**Mus musculus RO60 (RNA-binding protein Ro60)**

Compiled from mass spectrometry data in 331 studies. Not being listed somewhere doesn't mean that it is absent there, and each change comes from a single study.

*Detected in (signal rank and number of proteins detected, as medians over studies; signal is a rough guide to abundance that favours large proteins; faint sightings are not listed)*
  embryo head	no. 700 of 7400 (1 study)
  lens fiber cells	no. 460 of 2300 (1 study)
  neural retina	no. 880 of 6200 (2 studies, 820 to 930)
  neocortex	no. 960 of 5100 (1 study)
  spinal cord stem cell cultures	no. 940 of 4900 (1 study)
  embryonic cerebral cortex	no. 1100 of 6200 (2 studies, 710 to 1500)
  muscle stem cells	no. 1200 of 6900 (1 study)
  cortical neurons (Mus musculus with West Nile virus)	no. 1100 of 4800 (1 study)
  cardiac outflow tract	no. 1200 of 6200 (1 study)
  blood plasma	no. 780 of 2400 (1 study)
  cortical astrocytes	no. 1300 of 6500 (1 study)
  NSC-34 cells	no. 1300 of 6300 (1 study)
  retinal progenitor cells	no. 1200 of 4700 (1 study)
  dentate gyrus granule cell layer	no. 1100 of 3700 (1 study)
  retina	no. 1100 of 3800 (12 studies, middle half 860 to 1200)
  thalamus	no. 1700 of 8800 (1 study)
  astrocytes	no. 1500 of 6800 (2 studies)
  nucleus accumbens	no. 1400 of 5400 (1 study)
  MH22a cells	no. 1500 of 6300 (1 study)
  cortical neurons	no. 1400 of 5200 (8 studies, middle half 1300 to 1700)
  LM3 cells	no. 1500 of 5800 (1 study)
  cortical cultures	no. 1300 of 4200 (1 study)
  lung adenocarcinoma cells	no. 1500 of 5500 (1 study)
  B16-F10 cells	no. 1800 of 7400 (1 study)
  N9 microglia	no. 1600 of 6300 (1 study)
  CLU177 cells	no. 1300 of 4100 (1 study)
  neuroblastoma tumor	no. 1900 of 8200 (2 studies, 1300 to 2500)
  hippocampal neurons	no. 1800 of 7300 (2 studies, 1600 to 1900)
  Hepa 1-6 cells	no. 1900 of 7800 (1 study)
  hippocampal CA pyramidal cell layer	no. 1300 of 3800 (1 study)
  anterior presomitic mesoderm	no. 1900 of 7500 (1 study)
  C2C12 cells	no. 1700 of 6100 (2 studies, 1200 to 2300)
  neural progenitor cells	no. 1500 of 4600 (2 studies, 1100 to 1900)
  rod photoreceptors	no. 720 of 1100 (1 study)
  somites	no. 2000 of 7500 (1 study)
  LLC cells	no. 1700 of 5500 (1 study)
  cortical cultures (Mus musculus with Human alphaherpesvirus 1)	no. 1500 of 4100 (1 study)
  primary myoblasts	no. 1800 of 6000 (1 study)
  paw skin	no. 2000 of 6900 (2 studies, 1500 to 2500)
  posterior presomitic mesoderm	no. 2100 of 7400 (1 study)
  forebrain	no. 2100 of 7600 (1 study)
  iKras PDAC cells	no. 1800 of 5100 (1 study)
  primary neurons	no. 2400 of 9200 (1 study)
  lens	no. 1400 of 3100 (2 studies, 1100 to 1700)
  cerebellum	no. 1900 of 5500 (9 studies, middle half 1700 to 2200)
  neural stem cells	no. 1600 of 4000 (3 studies, 1300 to 2200)
  ventral tegmental area	no. 1500 of 3200 (1 study)
  head	no. 2000 of 5800 (1 study)
  pancreatic islets	no. 2200 of 7200 (4 studies, 2000 to 2500)
  tenocytes	no. 2100 of 6200 (1 study)
  NIH-3T3 cells	no. 1900 of 4900 (5 studies, 1300 to 3500)
  AML12 cells	no. 1700 of 4100 (3 studies, 1500 to 1900)
  brainstem	no. 1900 of 5000 (2 studies, 1600 to 2300)
  cancer-associated fibroblasts	no. 2000 of 5500 (1 study)
  mIMCD-3 cells	no. 2000 of 5100 (2 studies, 1900 to 2100)
  pancreas	no. 2400 of 7400 (2 studies, 1700 to 3100)
  corpus callosum	no. 2000 of 5100 (2 studies, 1800 to 2200)
  prefrontal cortex	no. 2200 of 6200 (3 studies, 1500 to 2800)
  NCU10K cells	no. 1700 of 3600 (1 study)
  small cell lung cancer cells	no. 2200 of 5700 (1 study)
  olfactory bulb	no. 2000 of 4800 (2 studies, 1900 to 2200)
  brain	no. 2200 of 5500 (34 studies, middle half 1800 to 2400)
  inhibitory forebrain neurons	no. 1900 of 3800 (1 study)
  hippocampus	no. 2100 of 4800 (27 studies, middle half 1800 to 2400)
  fibroblasts	no. 2500 of 6400 (2 studies, 2100 to 2800)
  MPC3 cells	no. 1600 of 2500 (1 study)
  dentate gyrus	no. 1900 of 3800 (2 studies, 1400 to 2400)
  cortex	no. 2000 of 4200 (3 studies, 1300 to 4500)
  hypothalamus	no. 2400 of 6000 (7 studies, 810 to 3500)
  cerebral cortex	no. 2200 of 5000 (11 studies, middle half 1800 to 2600)
  embryo	no. 2400 of 5700 (1 study)
  B16 cells	no. 2400 of 5600 (1 study)
  embryonic fibroblasts	no. 2600 of 6400 (20 studies, middle half 1900 to 3200)
  spinal cord	no. 2400 of 5400 (2 studies, 2100 to 2600)
  mixed forebrain culture	no. 1900 of 3300 (1 study)
  Neuro-2a cells	no. 2700 of 7200 (2 studies, 1400 to 4100)
  spinal cord neural stem cells	no. 2400 of 5400 (1 study)
  mammary tumor cells	no. 1700 of 2700 (1 study)
  podocytes	no. 2800 of 7400 (1 study)
  MIN6 cells	no. 2500 of 5600 (2 studies, 1100 to 3900)
  spinal cord macrophages	no. 3000 of 8400 (1 study)
  granulosa cells	no. 1900 of 3200 (1 study)
  sciatic nerve	no. 2800 of 6700 (4 studies, 1400 to 3400)
  muscle satellite cells	no. 1800 of 2700 (1 study)
  striatum	no. 2700 of 6500 (5 studies, 2000 to 3600)
  lung tumor	no. 2400 of 5000 (2 studies, 980 to 3800)
  colon epithelial cells	no. 2400 of 4700 (1 study)
  3T3-L1 adipocytes	no. 1900 of 3000 (1 study)
  calvarial osteoblasts	no. 2400 of 4800 (1 study)
  reprogrammed hepatocytes	no. 2200 of 3800 (1 study)
  peripheral nerve	no. 2000 of 2900 (1 study)
  stomach	no. 3200 of 7700 (3 studies, 3100 to 3600)
  E0771 cells	no. 2800 of 6000 (1 study)
  bEnd.3 cells	no. 2700 of 5300 (2 studies, 2400 to 3000)
  IMG microglial cells	no. 3200 of 7700 (2 studies, 2900 to 3600)
  thoracic aorta	no. 3300 of 7900 (1 study)
  dorsal root ganglion	no. 3500 of 8800 (2 studies, 3200 to 3900)
  cortico-hippocampal neurons	no. 2300 of 3800 (1 study)
  pancreatic cancer cells	no. 3200 of 7100 (1 study)
  RAW264.7 cells	no. 2800 of 5500 (2 studies, 2400 to 3300)
  C2C12 myotubes	no. 2800 of 5300 (2 studies, 2100 to 3500)
  gastruloids	no. 2700 of 5000 (1 study)
  heart left ventricle	no. 2800 of 5100 (1 study)
  testis	no. 3700 of 8900 (2 studies, 2700 to 4700)
  kidney medullary cells	no. 2600 of 4200 (1 study)
  Pfa1 cells	no. 2600 of 4100 (1 study)
  pericytes	no. 2900 of 5000 (1 study)
  KPK cells	no. 2500 of 3700 (1 study)
  kidney	no. 3400 of 6700 (10 studies, middle half 3000 to 3800)
  sublingual gland	no. 2600 of 3900 (1 study)
  glomeruli	no. 4100 of 9700 (1 study)
  epididymal white adipose tissue	no. 3200 of 5900 (2 studies, 2800 to 3600)
  BV-2 cells	no. 3500 of 7100 (2 studies, 3200 to 3800)
  right atrium	no. 3100 of 5500 (2 studies)
  microglia	no. 3400 of 6700 (6 studies, 1200 to 5000)
  embryonic stem cells	no. 3100 of 5100 (18 studies, middle half 2500 to 3200)
  submandibular gland	no. 2700 of 3900 (1 study)
  left atrium	no. 3100 of 5300 (2 studies, 2900 to 3300)
  spermatocytes	no. 3700 of 7000 (1 study)
  Ba/F3 cells	no. 3200 of 5300 (2 studies, 3100 to 3300)
  brown adipose tissue	no. 3400 of 6100 (3 studies, 3000 to 5000)
  diaphragm	no. 3400 of 6100 (1 study)
  immortalized macrophages	no. 3100 of 4900 (1 study)
  skin fibroblasts	no. 3300 of 5400 (1 study)
  heart	no. 3100 of 4800 (7 studies, 2100 to 3900)
  brain endothelial cells	no. 3400 of 5500 (3 studies, 1900 to 3500)
  liver	no. 4700 of 11000 (1 study)
  lung	no. 3800 of 7000 (9 studies, middle half 3500 to 4800)
  ovary	no. 3800 of 6900 (2 studies, 3200 to 4400)
  left ventricle	no. 3200 of 4800 (4 studies, 1300 to 3600)
  right ventricle	no. 3300 of 4900 (2 studies, 3000 to 3500)
  spermatogonia	no. 4000 of 7300 (1 study)
  CD8+ T cells	no. 4100 of 7700 (3 studies, 2700 to 4400)
  visceral adipose tissue	no. 4400 of 8700 (1 study)
  subcutaneous adipose tissue	no. 4400 of 8700 (1 study)
  bone marrow-derived macrophages	no. 4300 of 7800 (3 studies, 3300 to 5400)
  lung fibroblasts	no. 4000 of 7100 (1 study)
  hepatoma cells	no. 4500 of 8600 (1 study)
  colon	no. 4700 of 9400 (2 studies, 4000 to 5500)
  gonadal adipose tissue	no. 3900 of 6400 (1 study)
  immortalized bone marrow-derived macrophages	no. 3700 of 5700 (2 studies, 3200 to 4200)
  mast cells	no. 4000 of 6600 (1 study)
  pluripotent stem cells	no. 4200 of 7000 (1 study)
  subcutaneous white adipose tissue	no. 4300 of 7100 (2 studies, 4200 to 4300)
  skeletal muscle	no. 4500 of 7500 (2 studies, 4400 to 4600)
  spleen	no. 4700 of 8200 (4 studies, 4200 to 5300)
  large intestine	no. 4600 of 7300 (1 study)
  liver sinusoidal endothelial cells	no. 4400 of 6500 (1 study)
  cultured microglia	no. 4600 of 7000 (1 study)
  kidney tubules	no. 4600 of 6600 (1 study)
  blood progenitor cells	no. 5200 of 8300 (1 study)
  gonadal white adipocytes	no. 5200 of 7600 (1 study)

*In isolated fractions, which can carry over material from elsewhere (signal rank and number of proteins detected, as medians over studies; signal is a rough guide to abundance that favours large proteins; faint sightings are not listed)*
  retina photoreceptor segments, photoreceptor segments	no. 620 of 3000 (1 study)
  C2C12 cells, cytoplasm	no. 980 of 6900 (1 study)
  retina outer nuclear layer, outer nuclear layer	no. 820 of 3200 (1 study)
  hippocampus, cytosol	no. 1600 of 7800 (1 study)
  cortical neuron neurites, neurites	no. 1300 of 4500 (1 study)
  cerebral cortex, cytosol	no. 1800 of 8200 (1 study)
  C2C12 cells, nucleus	no. 1600 of 5800 (1 study)
  cerebral cortex, synaptoneurosomes	no. 2400 of 8600 (1 study)

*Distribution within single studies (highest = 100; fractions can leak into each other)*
  brain 100, kidney 51, liver 24
  brain 100, stomach 55, gonadal adipose tissue 44, subcutaneous white adipose tissue 39, down to skeletal muscle 27
  paw skin 100, sciatic nerve 44, dorsal spinal cord 32, dorsal root ganglion 28
  fractions of neural stem cells: cytosol 100, whole 50, nucleus 11

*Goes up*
  72 h of epiblast-like cell induction vs untreated [mouse embryonic stem cells (E14TG2a) differentiated towards epiblast-like cells]: 1.8x (n=4)
  epiblast-like cells (48 h differentiation) vs naive embryonic stem cells, both wild type [epiblast-like cells differentiated for 48 h from mouse J1 embryonic stem cells vs naive mouse J1 embryonic stem cells cultured in 2i/LIF]: 1.5x (n=3)
  72 h vs 0 h [mouse embryonic stem cell-derived gastruloids]: 1.5x (n=3)
  96 h vs 0 h [mouse embryonic stem cell-derived gastruloids]: 1.6x (n=3)
  120 h vs 0 h [mouse embryonic stem cell-derived gastruloids]: 1.9x (n=3)
  postnatal day 30 vs postnatal day 1, wild type [whole lenses of postnatal day 30 C57BL/6J mice vs whole lenses of postnatal day 1 C57BL/6J mice]: 1.4x (n=3)
  liver-specific Lonp1 knockout vs wild type [liver of mice]: 2x (n=3)
  high-fat diet vs normal chow diet [liver of mice]: 1.6x (n=8)
  valinomycin vs vehicle [mouse NIH-3T3 fibroblasts]: 2.5x (n=3)
  cycloheximide vs control [mouse NIH/3T3 fibroblasts]: 1.5x (n=4)
  pathogenic Th2 (TSLP + anti-GITR) vs classical Th2 polarisation, in HDAC1 knockout cells [in vitro polarised CD4+ T cells from spleen and lymph nodes of mice]: 1.4x (n=4)

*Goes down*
  trametinib plus nintedanib (7 days) vs untreated [secreted proteins in concentrated culture supernatant of mouse 9091 pancreatic cancer cells]: 1.6x (n=3)
  CYLD-deficient vs wild-type, day 3 of reprogramming [mouse embryonic fibroblasts and early iPSC colonies during reprogramming with Yamanaka factors]: 1.9x (n=3)
  CYLD-deficient vs wild-type, day 4 of reprogramming [mouse embryonic fibroblasts and early iPSC colonies during reprogramming with Yamanaka factors]: 1.6x (n=3)
  Lonp1 siRNA knockdown (48 h) vs non-targeting siRNA [immortalized mouse embryonic fibroblasts]: 3.7x (n=3)
  Clpp knockout plus Lonp1 knockdown vs control [immortalized mouse embryonic fibroblasts]: 3.3x (n=3)
  Lonp1 siRNA knockdown vs non-targeting siRNA, both in Clpp knockout cells [immortalized mouse embryonic fibroblasts]: 2.3x (n=3)
  LPS (100 ng/ml, 24 h) vs untrained [macrophages differentiated in culture from mouse Hoxb8 progenitors with M-CSF]: 1.7x (n=4)
  poly(I:C) (10 µg/ml, 24 h) vs untrained [macrophages differentiated in culture from mouse Hoxb8 progenitors with M-CSF]: 1.6x (n=4)
  IL-4 vs untreated [cultured primary mouse mast cells]: 1.5x (n=4)
  IgE and IL-4 vs untreated [cultured primary mouse mast cells]: 1.7x (n=4)
  IL-4 and IL-33 vs untreated [cultured primary mouse mast cells]: 1.6x (n=4)
  IgE, IL-4 and IL-33 vs untreated [cultured primary mouse mast cells]: 1.6x (n=4)
  valinomycin with oleic acid vs valinomycin alone [mouse NIH-3T3 fibroblasts]: quantified only in Valinomycin (n=3)
  rd10 retinal degeneration vs wild type [retinas of young adult C57BL/6J mice raised in the dark until P28 then in cyclic light]: 1.8x (n=6)
  zygotene vs leptotene spermatocytes [sorted male germ cells from mouse testis]: 2.3x (n=3)
  early pachytene vs zygotene spermatocytes [sorted male germ cells from mouse testis]: 1.9x (n=3)

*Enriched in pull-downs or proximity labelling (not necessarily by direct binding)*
  R4 peptide pull-down vs N4 control peptide pull-down [pull-downs with biotinylated peptides from sciatic nerve axoplasm of mice]: 11x (n=3)

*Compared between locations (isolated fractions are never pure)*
  MoVes vs large EVs [extracellular vesicles from mouse 4T1 breast cancer cells]: 1.8x lower (n=3)
  brain capillary fraction vs whole brain lysate [Mus musculus]: 3.5x lower (n=4)
  isolated brain endothelial cells vs full brain tissue [Mus musculus]: 3.9x lower (n=4)
  BFP-positive vs reporter-negative cells [FACS-sorted cells from mouse embryonic stem cell-derived gastruloids]: 1.7x lower (n=3)
  kidney vs brain [Mus musculus]: 2x lower (n=2)
  liver vs brain [Mus musculus]: 4.3x lower (n=2)
  nucleus vs whole cell input [mouse neural stem cells]: 4.7x lower (n=4)
  nucleus vs cytosol [mouse neural stem cells]: 9.5x lower (n=4)
  outer nuclear layer vs photoreceptor segments, in control mice [Mus musculus]: 1.6x lower (n=6)